Equus caballus Eukaryotic translation initiation factor 5B (EIF5B) [A0A9L0SWS0]

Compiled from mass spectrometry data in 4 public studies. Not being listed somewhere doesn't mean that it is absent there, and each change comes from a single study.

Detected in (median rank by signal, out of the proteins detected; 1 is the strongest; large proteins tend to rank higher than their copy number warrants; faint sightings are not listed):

  left ventricle | #1500 of 4500 (1 study)
  right atrium | #1600 of 4800 (1 study)
  left atrium | #1600 of 4500 (1 study)
  right ventricle | #1700 of 4600 (1 study)
  superficial digital flexor tendon | #1800 of 4600 (1 study)
  myofibroblasts | #1800 of 3200 (1 study)
  common digital extensor tendon | #2000 of 3800 (1 study)
  deep digital flexor tendon | #2100 of 3900 (1 study)
  articular cartilage | #1900 of 3000 (1 study)